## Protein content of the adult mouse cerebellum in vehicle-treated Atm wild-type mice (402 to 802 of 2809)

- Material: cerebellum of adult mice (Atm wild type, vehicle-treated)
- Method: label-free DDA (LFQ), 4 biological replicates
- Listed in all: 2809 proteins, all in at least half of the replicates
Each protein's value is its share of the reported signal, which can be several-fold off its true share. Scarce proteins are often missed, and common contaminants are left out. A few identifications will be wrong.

Symbol	Accession	Amount (%)	Seen in
Dctn2	Q99KJ8	0.046	4/4
Ap2m1	P84091	0.046	4/4
Ndufa13	Q9ERS2	0.046	4/4
Rmdn3	Q3UJU9	0.045	4/4
Ndufab1	Q9CR21	0.045	4/4
Camk2a	P11798	0.045	4/4
Ndufv2	Q9D6J6	0.045	4/4
Uqcrh	P99028	0.045	4/4
Cisd1	Q91WS0	0.045	4/4
Eef1g	Q9D8N0	0.044	4/4
Hadha	Q8BMS1	0.044	4/4
Rac1/Rac3	P63001	0.044	4/4
Dync1h1	Q9JHU4	0.044	4/4
Oxr1	Q4KMM3	0.044	4/4
Akr1a1	Q9JII6	0.044	4/4
Sirt2	Q8VDQ8	0.044	4/4
Eif4h	Q9WUK2	0.044	4/4
Camk2d	E9Q1T1	0.044	4/4
Atp6v1g1	Q9CR51	0.044	4/4
Pitpna	P53810	0.044	4/4
Acot13	Q9CQR4	0.044	4/4
Impa1	O55023	0.044	4/4
Nrcam	Q810U4	0.043	4/4
Map1b	P14873	0.043	4/4
Ppp2ca	P63330	0.043	4/4
Ndufa2	Q9CQ75	0.043	4/4
Pc	Q05920	0.043	4/4
Cdc42	P60766	0.043	4/4
Add1	Q9QYC0	0.043	4/4
Gnai1	B2RSH2	0.043	4/4
Slc17a7	Q3TXX4	0.043	4/4
Rpsa	P14206	0.043	4/4
Adh5	P28474	0.042	4/4
Cenpv	Q9CXS4	0.042	4/4
Sfxn5	Q925N0	0.042	4/4
Gng12	Q9DAS9	0.042	4/4
Tbcb	Q9D1E6	0.042	4/4
Cct5	P80316	0.042	4/4
Sdhb	Q9CQA3	0.042	4/4
Ctbp1	O88712	0.042	4/4
Ogdhl	B2RXT3	0.042	4/4
Samm50	Q8BGH2	0.042	4/4
Ndufa12	Q7TMF3	0.042	4/4
Rap1gds1	E9Q912	0.042	4/4
Pafah1b1	P63005	0.041	4/4
Aldh1a1	P24549	0.041	4/4
Ndufa8	Q9DCJ5	0.041	4/4
Hibadh	Q99L13	0.041	4/4
Sv2b	Q8BG39	0.041	4/4
Sfxn3	Q91V61	0.041	4/4
Atp5mk	Q78IK2	0.04	4/4
Atp6v1g2	Q9WTT4	0.04	4/4
Ak1	Q9R0Y5	0.04	4/4
Echs1	Q8BH95	0.04	4/4
St13	Q99L47	0.04	4/4
Phb1	P67778	0.04	4/4
Fabp5	Q05816	0.04	4/4
Macf1	Q9QXZ0	0.04	4/4
Arf5	P84084	0.04	4/4
Cbx3	P23198	0.04	4/4
Vapa	Q9WV55	0.04	4/4
Camk4	P08414	0.04	4/4
Akr1b1	P45376	0.039	4/4
Wdr1	O88342	0.039	4/4
Eif4a2	P10630	0.039	4/4
Tpt1	P63028	0.039	4/4
Hnrnpc	Q9Z204	0.039	4/4
Psmb6	Q60692	0.039	4/4
Eef1d	P57776	0.039	4/4
Map2	P20357	0.039	4/4
Pcsk1n	Q9QXV0	0.039	4/4
Nipsnap2	O55126	0.038	4/4
Hagh	Q99KB8	0.038	4/4
Skp1	Q9WTX5	0.038	4/4
Mag	P20917	0.038	4/4
Hspa12a	Q8K0U4	0.038	4/4
Slc8a2	Q8K596	0.038	4/4
Tardbp	Q921F2	0.038	4/4
Cbr1	P48758	0.038	4/4
Cct7	P80313	0.038	4/4
Acsl6	Q91WC3	0.038	4/4
Actr1a	P61164	0.037	4/4
Bsg	P18572	0.037	4/4
Rab7a	P51150	0.037	4/4
Ddx39b	Q9Z1N5	0.037	4/4
Tom1l2	Q5SRX1	0.037	4/4
Eif5a	P63242	0.037	4/4
Bcan	Q61361	0.037	4/4
Dpysl4	O35098	0.037	4/4
Cand1	Q6ZQ38	0.037	4/4
Capn2	O08529	0.037	4/4
Naxe	Q8K4Z3	0.037	4/4
Dpysl5	Q9EQF6	0.037	4/4
Purb	O35295	0.037	4/4
Myl12b	Q3THE2	0.037	4/4
Ank1	Q02357	0.037	4/4
Ndufs3	Q9DCT2	0.036	4/4
Paics	Q9DCL9	0.036	4/4
Rpl7	P14148	0.036	4/4
Cct3	P80318	0.036	4/4
Srsf2	Q62093	0.036	4/4
Gltp	Q9JL62	0.036	4/4
Hnrnpdl	Q9Z130	0.036	4/4
Cntnap1	O54991	0.036	4/4
Prkcb	P68404	0.036	4/4
Acadl	P51174	0.036	4/4
Srsf1	Q6PDM2	0.036	4/4
Arpc5l	Q9D898	0.036	4/4
Rtn3	Q9ES97	0.036	4/4
Myl6	Q60605	0.036	4/4
Hnrnpl	Q3UMT7	0.035	4/4
Phyhipl	Q8BGT8	0.035	4/4
Ace	P09470	0.035	4/4
Auh	Q9JLZ3	0.035	4/4
Psma7	Q9Z2U0	0.035	4/4
Grid2	Q61625	0.035	4/4
Suclg1	Q9WUM5	0.035	4/4
Srsf7	Q8BL97	0.035	4/4
Ppa1	Q8BTY3	0.035	4/4
Map4	P27546	0.035	4/4
Vat1l	Q80TB8	0.035	4/4
Cfl2	P45591	0.035	4/4
Ptges3	Q9R0Q7	0.034	4/4
Dlg2	Q91XM9	0.034	4/4
Ap1b1	Q8CC13	0.034	4/4
Esd	Q9R0P3	0.034	4/4
Prxl2a	Q9CYH2	0.034	4/4
Apoa1	Q00623	0.034	4/4
Tpr	F6ZDS4	0.034	4/4
Hbb-bs	A8DUK4	0.034	4/4
Gpr37l1	Q99JG2	0.034	4/4
H2az2/H2az1	Q3THW5	0.034	4/4
Capzb	P47757	0.034	4/4
Phgdh	Q61753	0.033	4/4
Rplp1	P47955	0.033	4/4
Ndufa6	Q9CQZ5	0.033	4/4
Cct6a	P80317	0.033	4/4
Marcks	P26645	0.033	4/4
Chchd3	Q9CRB9	0.033	4/4
Nherf1	P70441	0.033	4/4
Synj1	Q8CHC4	0.033	4/4
Hnrnpab	Q99020	0.033	4/4
Kctd12	Q6WVG3	0.033	4/4
Hprt1	P00493	0.033	4/4
Bpnt1	A0A1B0GRV0	0.033	4/4
Ehd1	Q9WVK4	0.033	4/4
Kgd4	Q9CQX8	0.033	4/4
Rab3c	P62823	0.033	4/4
Cadm4	Q8R464	0.033	4/4
Lin7a	Q8JZS0	0.033	4/4
Cadps	Q80TJ1	0.033	4/4
Hadhb	Q99JY0	0.032	4/4
Ncdn	Q9Z0E0	0.032	4/4
Aldh6a1	Q9EQ20	0.032	4/4
Npepps	Q11011	0.032	4/4
Arpc2	Q9CVB6	0.032	4/4
Ndufa10	Q99LC3	0.032	4/4
Psat1	Q99K85	0.032	4/4
Spr	Q64105	0.032	4/4
Atox1	O08997	0.032	4/4
Phyhip	Q8K0S0	0.032	4/4
Rplp0	P14869	0.032	4/4
Dpp6	Q9Z218	0.032	4/4
Prrt2	E9PUL5	0.032	4/4
Actr1b	Q8R5C5	0.032	4/4
Tcp1	P11983	0.032	4/4
Npm1	Q61937	0.032	4/4
Ttr	P07309	0.032	4/4
Mtco1	P00397	0.032	4/4
Pfkp	Q9WUA3	0.032	4/4
Mapk1	P63085	0.031	4/4
Ndufc2	Q9CQ54	0.031	4/4
Gnb5	P62881	0.031	4/4
Myh10	Q5SV64	0.031	4/4
Vps35	Q9EQH3	0.031	4/4
Psma5	Q9Z2U1	0.031	4/4
Sirpa	P97797	0.031	4/4
Pfn2	Q9JJV2	0.031	4/4
Sh3glb2	Q8R3V5	0.031	4/4
Fis1	Q9CQ92	0.031	4/4
Gsta4	P24472	0.031	4/4
Tppp	Q7TQD2	0.031	4/4
Gls	D3Z7P3	0.031	4/4
H1-0	P10922	0.031	4/4
Fth1	P09528	0.031	4/4
Iars2	Q8BIJ6	0.031	4/4
Ndufb8	Q9D6J5	0.031	4/4
Myo5a	Q99104	0.03	4/4
Atp5mf	P56135	0.03	4/4
Cntn2	Q61330	0.03	4/4
Rab35	Q6PHN9	0.03	4/4
Glod4	Q9CPV4	0.03	4/4
Tomm70	Q9CZW5	0.03	4/4
Map1lc3a	Q91VR7	0.03	4/4
Cct4	P80315	0.03	4/4
Rps19	Q9CZX8	0.03	4/4
Aifm1	Q9Z0X1	0.03	4/4
Slc2a1	P17809	0.029	4/4
Rpl9	P51410	0.029	4/4
Atp2a3	Q64518	0.029	4/4
Fkbp4	P30416	0.029	4/4
Inpp5a	Q7TNC9	0.029	4/4
Asph	Q8BSY0	0.029	4/4
Rab1b	Q9D1G1	0.029	4/4
Coro1a	O89053	0.029	4/4
Tmsb10/Tmsb4x	Q6ZWY8	0.029	4/4
L1cam	P11627	0.029	4/4
Rab5c	P35278	0.029	4/4
Serpina1b	Q3KQQ4	0.029	4/4
Cttn	Q60598	0.029	4/4
Ruvbl2	Q9WTM5	0.029	4/4
Cd9	P40240	0.029	4/4
Cct8	P42932	0.029	4/4
Cap2	Q9CYT6	0.028	4/4
Ahcy	P50247	0.028	4/4
Psd3	E9PUC5	0.028	4/4
Fkbp1a	P26883	0.028	4/4
Hnrnpr	Q8VHM5	0.028	4/4
Kif5c	P28738	0.028	4/4
Ctsb	P10605	0.028	4/4
Eci1	P42125	0.028	4/4
Rpl6	P47911	0.028	4/4
Aldh1l1	Q8R0Y6	0.028	4/4
Camk2g	Q923T9	0.028	4/4
Thy1	P01831	0.028	4/4
Syne1	Q6ZWR6	0.028	4/4
Hnrnpul2	Q00PI9	0.028	4/4
Nebl	Q9DC07	0.028	4/4
Cap1	P40124	0.028	4/4
Hapln1	Q9QUP5	0.028	4/4
Ndrg3	Q9QYF9	0.027	4/4
Actc1/Acta1	P68033	0.027	4/4
Erh	P84089	0.027	4/4
Nudt3	Q9JI46	0.027	4/4
Stam	P70297	0.027	4/4
Acaa2	Q8BWT1	0.027	4/4
Ak4	Q9WUR9	0.027	4/4
Gsr	P47791	0.027	4/4
Ndufs7	Q9DC70	0.027	4/4
Pdhx	Q8BKZ9	0.027	4/4
Rap1a	P62835	0.027	4/4
Gmfb	Q9CQI3	0.027	4/4
Rpl12	P35979	0.027	4/4
Tmpo	Q61029	0.026	4/4
Timm13	P62075	0.026	4/4
Ndufb4	Q9CQC7	0.026	4/4
Ptpa	P58389	0.026	4/4
Snrpd3	P62320	0.026	4/4
Cab39	Q06138	0.026	4/4
Dnaja2	Q9QYJ0	0.026	4/4
Letm1	Q9Z2I0	0.026	4/4
Atp8a1	P70704	0.026	4/4
Cnrip1	Q5M8N0	0.026	4/4
Tfg	Q9Z1A1	0.026	4/4
Nsfl1c	Q9CZ44	0.026	4/4
Timm9	Q9WV98	0.026	4/4
Aak1	Q3UHJ0	0.026	4/4
Arpc4	P59999	0.026	4/4
Hnrnpa1	P49312	0.026	4/4
Pak1	O88643	0.026	4/4
Banf1	O54962	0.026	4/4
Vapb	Q9QY76	0.026	4/4
Mapre2	Q8R001	0.026	4/4
Rps8	P62242	0.026	4/4
Actr2	P61161	0.026	4/4
Cbln1	Q9R171	0.026	4/4
Septin6	Q9R1T4	0.026	4/4
Ppp5c	Q60676	0.026	4/4
Sec22b	O08547	0.026	4/4
Tom1	O88746	0.026	4/4
Dynlt3	P56387	0.026	4/4
Ppp1cb	P62141	0.025	4/4
Mapk15	Q80Y86	0.025	4/4
Dnm1l	Q8K1M6	0.025	4/4
Arpc1a	Q9R0Q6	0.025	4/4
Arap1	Q4LDD4	0.025	4/4
Usp5	P56399	0.025	4/4
Gja1	P23242	0.025	4/4
Dnm3	Q8BZ98	0.025	4/4
Slc25a11	Q9CR62	0.025	4/4
Cmpk1	Q9DBP5	0.025	4/4
Atp6ap2	Q9CYN9	0.025	4/4
Smarcc2	Q6PDG5	0.025	4/4
Cyb5r3	Q9DCN2	0.025	4/4
Rpl19	P84099	0.025	4/4
Ubqln2	Q9QZM0	0.025	4/4
Rbmxl1	Q91VM5	0.025	4/4
Ablim1	Q8K4G5	0.025	4/4
Ndufs5	Q99LY9	0.025	4/4
Maoa	Q64133	0.025	4/4
Ndufb7	Q9CR61	0.025	4/4
Bcap31	Q61335	0.025	4/4
Apoe	P08226	0.025	4/4
Pa2g4	P50580	0.024	4/4
Syngr3	Q8R191	0.024	4/4
P4hb	P09103	0.024	4/4
Aldh7a1	Q9DBF1	0.024	4/4
Acsbg1	Q99PU5	0.024	4/4
Slc6a9	P28571	0.024	4/4
Lta4h	P24527	0.024	4/4
Elavl1	P70372	0.024	4/4
G6pdx	Q00612	0.024	4/4
Lap3	Q9CPY7	0.024	4/4
Mmut	P16332	0.024	4/4
Psma3	O70435	0.024	4/4
Rtcb	Q99LF4	0.023	4/4
Ahsa1	Q8BK64	0.023	4/4
Acox1	Q9R0H0	0.023	4/4
Setd7	Q8VHL1	0.023	4/4
Osbpl1a	Q91XL9	0.023	4/4
Fahd2a	Q3TC72	0.023	4/4
Gad1	P48318	0.023	4/4
Psmb5	O55234	0.023	4/4
Epn1	Q80VP1	0.023	4/4
Tst	P52196	0.023	4/4
Macroh2a2	Q8CCK0	0.023	4/4
Kiaa0513	Q8R0A7	0.023	4/4
Kpnb1	P70168	0.023	4/4
Dars1	Q922B2	0.023	4/4
Gria4	Q9Z2W8	0.023	4/4
Maob	Q8BW75	0.023	4/4
Palm	Q9Z0P4	0.023	4/4
Srcin1	Q9QWI6	0.023	4/4
Dynlrb1	P62627	0.023	4/4
Cds2	Q99L43	0.022	4/4
Csnk2b	P67871	0.022	4/4
Fam107b	Q3TGF2	0.022	4/4
U2af2	P26369	0.022	4/4
Tollip	Q9QZ06	0.022	4/4
Elavl4	Q61701	0.022	4/4
Pgp	Q8CHP8	0.022	4/4
Ak3	Q9WTP7	0.022	4/4
Rps3a	P97351	0.022	4/4
Gpx4	O70325	0.022	4/4
Psmb4	P99026	0.022	4/4
Tln2	Q71LX4	0.022	4/4
Oat	P29758	0.022	4/4
Rps28	P62858	0.022	4/4
Hnrnpf	Q9Z2X1	0.022	4/4
Twf1	Q91YR1	0.022	4/4
Map2k1	P31938	0.022	4/4
Hp1bp3	Q3TEA8	0.022	4/4
Fabp3	P11404	0.022	4/4
H2ax	P27661	0.022	4/4
Grhpr	Q91Z53	0.022	4/4
Epb41l2	Q80UE4	0.022	4/4
Psip1	Q99JF8	0.022	4/4
Rps14	P62264	0.022	4/4
Hnrnpul1	Q8VDM6	0.022	4/4
Naxd	Q9CZ42	0.022	4/4
Cndp2	Q9D1A2	0.022	4/4
Snx3	O70492	0.022	4/4
Rps3	P62908	0.022	4/4
Scamp5	Q9JKD3	0.022	3/4
Erlin2	Q8BFZ9	0.022	4/4
Dpysl3	Q62188	0.022	4/4
Crip2	Q9DCT8	0.022	4/4
Pafah1b2	Q61206	0.022	4/4
Lancl2	Q9JJK2	0.022	4/4
Gdap1	O88741	0.022	4/4
Bcas1	Q80YN3	0.022	4/4
Add3	Q9QYB5	0.021	4/4
Dhx9	O70133	0.021	4/4
Coro1b	Q9WUM3	0.021	4/4
Hint2	Q9D0S9	0.021	4/4
Idh3b	Q91VA7	0.021	4/4
Prnp	P04925	0.021	4/4
Nckap1	P28660	0.021	4/4
Sar1a	P36536	0.021	4/4
Clic4	Q9QYB1	0.021	4/4
Acly	Q91V92	0.021	4/4
Cyb5a	P56395	0.021	4/4
Mapre3	Q6PER3	0.021	4/4
Stmn1	P54227	0.021	4/4
Rpl3	P27659	0.021	4/4
Syncrip	Q7TMK9	0.021	4/4
Dlg1	Q811D0	0.021	4/4
Epb41l1	E9PV14	0.021	4/4
Syt12	Q920N7	0.021	4/4
Slc1a4	O35874	0.021	4/4
Btbd17	Q9DB72	0.021	4/4
Gstm5	P48774	0.021	4/4
Isoc2a	P85094	0.021	4/4
Nars1	Q8BP47	0.021	4/4
Pakap	O54931	0.021	4/4
Rpl28	P41105	0.021	3/4
Vat1	Q62465	0.021	4/4
Ppp1cc	P63087	0.021	4/4
Rnh1	Q91VI7	0.02	4/4
Trim28	Q62318	0.02	4/4
Lin7c	O88952	0.02	4/4
Gng7	Q61016	0.02	4/4
Ncald	Q91X97	0.02	4/4
Hnrnph2	P70333	0.02	4/4
Pip5k1c	O70161	0.02	4/4
Gphn	Q8BUV3	0.02	4/4
Gpr158	Q8C419	0.02	4/4
Gna11	P21278	0.02	4/4
Fabp7	P51880	0.02	4/4
Scamp1	Q8K021	0.02	4/4
Psmb7	P70195	0.02	4/4